TPM1 (Tropomyosin alpha-1 chain) in Oryctolagus cuniculus [A0A5F9CLU9]

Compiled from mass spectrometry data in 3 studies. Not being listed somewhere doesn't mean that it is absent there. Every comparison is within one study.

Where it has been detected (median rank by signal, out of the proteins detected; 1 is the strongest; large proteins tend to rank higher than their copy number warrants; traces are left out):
- heart left ventricle — #13 of 4300 (1 study)
- adipose-derived mesenchymal stem cells — #1000 of 1800 (1 study)

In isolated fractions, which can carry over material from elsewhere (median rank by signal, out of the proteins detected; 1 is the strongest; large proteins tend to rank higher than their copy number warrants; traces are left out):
- brain, extracellular vesicles — #72 of 1600 (1 study)